== B4GAT1 (Beta-1,4-glucuronyltransferase 1) in Bos taurus [Q5EA01] ==

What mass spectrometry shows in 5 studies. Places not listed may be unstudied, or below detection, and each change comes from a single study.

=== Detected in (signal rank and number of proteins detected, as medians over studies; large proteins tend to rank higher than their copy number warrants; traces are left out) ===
• vitreous humor; #65 of 1200 (1 study)
• blood serum; #220 of 400 (1 study)
• anterior pituitary; #1300 of 3800 (1 study)
• arcuate nucleus; #1900 of 4300 (1 study)

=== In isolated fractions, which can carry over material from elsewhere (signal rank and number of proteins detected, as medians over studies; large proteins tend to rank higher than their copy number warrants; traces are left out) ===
• vitreous humor, extracellular vesicles; #65 of 970 (1 study)

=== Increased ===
• small extracellular vesicles isolated by ultracentrifugation from foetal bovine serum; heat inactivation after EV depletion vs no heat inactivation: 5.5-fold (n=3)
• small extracellular vesicles isolated by ultracentrifugation from foetal bovine serum; heat inactivation after EV depletion vs heat inactivation before EV depletion: 2.3-fold (n=3)